# Organelle assignments of proteins in mouse primary cortical neurons (1 to 217 of 651)

Primary cortical neurons from mouse were lysed and fractionated by differential centrifugation, and the proteins in each fraction were quantified label-free by mass spectrometry. The way each protein is spread across the fractions was compared with the profiles of known organelle markers to predict where it resides in the cell.

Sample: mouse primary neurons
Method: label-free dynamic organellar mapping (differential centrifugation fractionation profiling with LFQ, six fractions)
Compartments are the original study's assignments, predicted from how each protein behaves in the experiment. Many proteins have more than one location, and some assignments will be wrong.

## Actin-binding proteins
Gene name,Name,Note
Aacs,Acetoacetyl-CoA synthetase,
Ahcyl1,S-adenosylhomocysteine hydrolase-like protein 1,
Ahnak,AHNAK nucleoprotein,
Ank3,"Ankyrin 3, epithelial",
Appl1,DCC-interacting protein 13-alpha,
Arhgap21,Rho GTPase-activating protein 21,
Atox1,Copper transport protein ATOX1,
Cald1,Caldesmon 1,
Cap1,Adenylyl cyclase-associated protein 1,UniProt gives cell membrane
Chordc1,Cysteine and histidine-rich domain-containing protein 1,
Csrp2,Cysteine and glycine-rich protein 2,UniProt gives nucleus
Cstb,Cystatin-B,
Ctps1,CTP synthase 1,
Ddi2,Protein DDI1 homolog 2,
Flii,Protein flightless-1 homolog,
Flnb,Filamin-B,
Fth1,Ferritin heavy chain,
Gars1,Glycine--tRNA ligase,
Glrx3,Glutaredoxin-3,
Haus6,"HAUS augmin-like complex, subunit 6",
Hspa12a,Heat shock 70 kDa protein 12A,
Idi1,Isopentenyl-diphosphate Delta-isomerase 1,UniProt gives peroxisome
Ift81,Intraflagellar transport protein 81 homolog,
Klc4,Kinesin light chain 4,
Klhl9,Kelch-like protein 9,
Limd2,LIM domain-containing protein 2,
Macf1,Actin cross-linking family 7,
Maged2,Melanoma-associated antigen D1,
Mprip,Myosin phosphatase Rho-interacting protein,
Myh9,Myosin-9,
Myl12b,Myosin regulatory light chain 12B,
Myl6,Myosin light polypeptide 6,
Phpt1,14 kDa phosphohistidine phosphatase,
Ppp1r12c,Protein phosphatase 1 regulatory subunit 12C,
Ppp1r7,Protein phosphatase 1 regulatory subunit 7,UniProt gives nucleus
Ptpn12,Tyrosine-protein phosphatase non-receptor type 12,
Rai14,Ankycorbin,
Rnf114,E3 ubiquitin-protein ligase RNF114,
Rnh1,Ribonuclease inhibitor,
Rpia,Ribose-5-phosphate isomerase,
Shb,SH2 domain-containing adapter protein B,
Sorbs1,Sorbin and SH3 domain-containing protein 1,
Sptbn2,Spectrin beta chain,
Tagln3,Transgelin-3,
Tbcd,Tubulin-specific chaperone D,
Tiprl,TIP41-like protein,
Tjp2,Tight junction protein 2,UniProt gives cell junction and adherens junction
Tmod3,Tropomodulin-3,
Tpm1,"Tropomyosin 1, alpha",
Tpm4,Tropomyosin alpha-4 chain,
Ttll12,Tubulin--tyrosine ligase-like protein 12,
Tubb3,Tubulin beta-3 chain,
Tubb4a,Tubulin beta-4A chain,
Ube2o,(E3-independent) E2 ubiquitin-conjugating enzyme UBE2O,
Vcl,Vinculin,
Wdr47,WD repeat-containing protein 47,

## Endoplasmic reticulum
Gene,Protein name,Note
Abhd16a,Phosphatidylserine lipase ABHD16A,
Agpat3,1-acyl-sn-glycerol-3-phosphate acyltransferase gamma,
Agpat4,1-acyl-sn-glycerol-3-phosphate acyltransferase delta,
Akap12,A-kinase anchor protein 12,UniProt gives cytoplasm and cytoskeleton
Anxa7,Annexin A7,
Apmap,Adipocyte plasma membrane-associated protein,
Arl6ip5,PRA1 family protein 3,
Atp13a1,Endoplasmic reticulum transmembrane helix translocase,
B3glct,"Beta-1,3-glucosyltransferase",
Bag5,BAG family molecular chaperone regulator 5,
Bcap31,B-cell receptor-associated protein 31,
Bri3bp,BRI3-binding protein,UniProt gives mitochondrion
Camlg,Guided entry of tail-anchored proteins factor CAMLG,
Capn2,Calpain-2 catalytic subunit,UniProt gives cytoplasm and cell membrane
Cfdp1,Craniofacial development protein 1,UniProt gives chromosome and centromere
Chmp2a,Charged multivesicular body protein 2a,UniProt gives late endosome membrane and cytoplasm
Chmp2b,Charged multivesicular body protein 2b,UniProt gives cytoplasm and cytosol
Ckap4,Cytoskeleton-associated protein 4,
Clptm1,Putative lipid scramblase CLPTM1,
Clptm1l,Lipid scramblase CLPTM1L,
Cnpy2,Protein canopy homolog 2,
Cnpy3,Protein canopy homolog 3,
Colgalt1,Procollagen galactosyltransferase 1,
Creld2,Protein disulfide isomerase Creld2,
Cybc1,Cytochrome b-245 chaperone 1,
Cyp20a1,Cytochrome P450 20A1,
Cyp51a1,Lanosterol 14-alpha demethylase,
Dad1,Dolichyl-diphosphooligosaccharide--protein glycosyltransferase subunit DAD1,
Ddost,Dolichyl-diphosphooligosaccharide--protein glycosyltransferase 48 kDa subunit,
Ddrgk1,DDRGK domain-containing protein 1,
Dnajb11,DnaJ homolog subfamily B member 11,
Dnajc10,DnaJ homolog subfamily C member 10,
Dnajc16,DnaJ homolog subfamily C member 16,
Dpy19l3,Protein C-mannosyl-transferase DPY19L3,
Emc1,ER membrane protein complex subunit 1,
Emc3,ER membrane protein complex subunit 3,
Emc4,ER membrane protein complex subunit 4,
Erlin2,Erlin-2,
Ermp1,Endoplasmic reticulum metallopeptidase 1,
Erp29,Endoplasmic reticulum resident protein 29,
Fads1,Acyl-CoA (8-3)-desaturase,
Fads2,Acyl-CoA 6-desaturase,
Fam50a,Protein FAM50A,UniProt gives nucleus
Fam8a1,"Family with sequence similarity 8, member A1",
Fdft1,Squalene synthase,
Fkbp9,Peptidyl-prolyl cis-trans isomerase FKBP9,
Ganab,Neutral alpha-glucosidase AB,
Gdpd1,Lysophospholipase D GDPD1,
Get1,Guided entry of tail-anchored proteins factor 1,
Get3,ATPase GET3,
Gpat4,Glycerol-3-phosphate acyltransferase 4,
Gpkow,G-patch domain and KOW motifs-containing protein,UniProt gives nucleus
Hacd2,Very-long-chain (3R)-3-hydroxyacyl-CoA dehydratase 2,
Hacd3,Very-long-chain (3R)-3-hydroxyacyl-CoA dehydratase 3,
Hexim1,Protein HEXIM1,UniProt gives nucleus and cytoplasm
Hspa13,Heat shock 70 kDa protein 13,
Hspa5,Endoplasmic reticulum chaperone BiP,
Hyou1,Hypoxia up-regulated protein 1,
Igfbpl1,Insulin-like growth factor-binding protein-like 1,UniProt gives secreted
Irf2bp2,Interferon regulatory factor 2-binding protein 2,UniProt gives cytoplasm and nucleus
Lemd2,LEM domain-containing protein 2,UniProt gives nucleus and cytoplasm
Lpcat3,Lysophospholipid acyltransferase 5,
Lrrc59,Leucine-rich repeat-containing protein 59,
Lss,Lanosterol synthase,
Maco1,Macoilin,
Mboat7,Membrane-bound acylglycerophosphatidylinositol O-acyltransferase MBOAT7,
Mogs,Mannosyl-oligosaccharide glucosidase,
Mydgf,Myeloid-derived growth factor,
Nampt,Nicotinamide phosphoribosyltransferase,UniProt gives nucleus and cytoplasm
Nbas,Neuroblastoma amplified sequence,
Nenf,Neudesin,
Nomo1,BOS complex subunit NOMO1,
Os9,Protein OS-9,
P4hb,Protein disulfide-isomerase,
Pcyox1,Prenylcysteine oxidase 1,UniProt gives lysosome
Pcyox1l,Prenylcysteine oxidase 1-like,UniProt gives secreted
Pdia3,Protein disulfide-isomerase A3,
Pdia5,Protein disulfide-isomerase A5,
Pgap1,GPI inositol-deacylase,
Pgrmc2,Membrane-associated progesterone receptor component 2,
Plod1,"Procollagen-lysine,2-oxoglutarate 5-dioxygenase 1",
Plod3,Multifunctional procollagen lysine hydroxylase and glycosyltransferase LH3,
Poglut1,Protein O-glucosyltransferase 1,
Pon2,Serum paraoxonase/arylesterase 2,
Praf2,PRA1 family protein 2,UniProt gives endosome membrane
Ranbp3,Ran-binding protein 3,UniProt gives cytoplasm and nucleus
Rcn1,Reticulocalbin-1,
Rcn2,Reticulocalbin-2,
Rcn3,Reticulocalbin-3,
Reep2,Receptor expression-enhancing protein 2,
Rpn1,Dolichyl-diphosphooligosaccharide--protein glycosyltransferase subunit 1,
Rtf1,RNA polymerase-associated protein RTF1 homolog,UniProt gives nucleus and nucleoplasm
Sacm1l,Phosphatidylinositol-3-phosphatase SAC1,
Scap,Sterol regulatory element-binding protein cleavage-activating protein,
Scd2,Stearoyl-CoA desaturase 2,
Sdf2l1,Stromal cell-derived factor 2-like protein 1,
Sec61a1,Protein transport protein Sec61 subunit alpha isoform 1,
Sec62,Translocation protein SEC62,
Sec63,Translocation protein SEC63 homolog,
Selenon,Selenoprotein N,
Serpinh1,Serpin H1,
Sfrp1,Secreted frizzled-related protein 1,UniProt gives secreted
Slc27a4,Long-chain fatty acid transport protein 4,
Slc33a1,Acetyl-coenzyme A transporter 1,
Smap1,Stromal membrane-associated protein 1,UniProt gives cell membrane
Smpd2,Sphingomyelin phosphodiesterase 2,UniProt gives cell membrane
Snap29,Synaptosomal-associated protein 29,UniProt gives cytoplasm and Golgi
Spast,Spastin,
Spcs2,Signal peptidase complex subunit 2,
Spcs3,Signal peptidase complex subunit 3,
Sptlc1,Serine palmitoyltransferase 1,
Srp54,Signal recognition particle subunit SRP54,
Srpra,Signal recognition particle receptor subunit alpha,
Ssr1,Translocon-associated protein subunit alpha,
Stim1,Stromal interaction molecule 1,
Tapt1,Transmembrane anterior posterior transformation protein 1,UniProt gives cytoplasm and cytoskeleton
Tbl2,Transducin beta-like protein 2,
Tmem35a,Novel acetylcholine receptor chaperone,
Tmem43,Transmembrane protein 43,
Tmx1,Thioredoxin-related transmembrane protein 1,
Tmx3,Protein disulfide-isomerase TMX3,
Tor1aip2,Torsin-1A-interacting protein 2,
Tusc3,Dolichyl-diphosphooligosaccharide--protein glycosyltransferase subunit TUSC3,
Txndc12,Thioredoxin domain-containing protein 12,
Ubac2,Ubiquitin-associated domain-containing protein 2,
Ufsp2,Ufm1-specific protease 2,
Uggt1,UDP-glucose:glycoprotein glucosyltransferase 1,
Vapa,Vesicle-associated membrane protein-associated protein A,
Vezt,Vezatin,
Vma22,Vacuolar ATPase assembly protein VMA22,
Vmp1,Vacuole membrane protein 1,
Vwa5a,von Willebrand factor A domain-containing protein 5A,
Xxylt1,Xyloside xylosyltransferase 1,
Zw10,Centromere/kinetochore protein zw10 homolog,

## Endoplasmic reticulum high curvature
Symbol,Description
Lman1,Protein ERGIC-53
Reep3,Receptor expression-enhancing protein 3

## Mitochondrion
Symbol,Protein
Aars2,"Alanine--tRNA ligase, mitochondrial"
Abcb10,"ATP-binding cassette sub-family B member 10, mitochondrial"
Abcb7,"Iron-sulfur clusters transporter ABCB7, mitochondrial"
Abcb8,Mitochondrial potassium channel ATP-binding subunit
Acaa2,"3-ketoacyl-CoA thiolase, mitochondrial"
Acad9,"Complex I assembly factor ACAD9, mitochondrial"
Acadm,"Medium-chain specific acyl-CoA dehydrogenase, mitochondrial"
Acads,"Short-chain specific acyl-CoA dehydrogenase, mitochondrial"
Acat1,"Acetyl-CoA acetyltransferase, mitochondrial"
Aco2,"Aconitate hydratase, mitochondrial"
Acsf2,"Medium-chain acyl-CoA ligase ACSF2, mitochondrial"
Afg3l2,Mitochondrial inner membrane m-AAA protease component AFG3L2
Agk,"Acylglycerol kinase, mitochondrial"
Ak3,"GTP:AMP phosphotransferase AK3, mitochondrial"
Akr7a2,Aflatoxin B1 aldehyde reductase member 2
Aldh1b1,"Aldehyde dehydrogenase X, mitochondrial"
Aldh4a1,"Delta-1-pyrroline-5-carboxylate dehydrogenase, mitochondrial"
Aldh6a1,"Methylmalonate-semialdehyde/malonate-semialdehyde dehydrogenase [acylating], mitochondrial"
Armc1,Armadillo repeat-containing protein 1
Armcx2,Armadillo repeat-containing X-linked protein 2
Atad1,Outer mitochondrial transmembrane helix translocase
Atp5f1b,"ATP synthase F(1) complex catalytic subunit beta, mitochondrial"
Atp5mg,"ATP synthase F(0) complex subunit g, mitochondrial"
Atp5mk,"ATP synthase F(0) complex subunit k, mitochondrial"
Atp5po,"ATP synthase peripheral stalk subunit OSCP, mitochondrial"

Nuclear assignments include chromatin proteins such as Parp1, Top2b, histone H1.0 and macroH2A.2, and the mitochondrial set spans matrix enzymes like Mdh2 and the outer-membrane import receptor Tomm22. The actin-binding cluster also gathers soluble cytosolic enzymes such as Ctps1 and Glrx3, so membership there does not imply direct actin binding.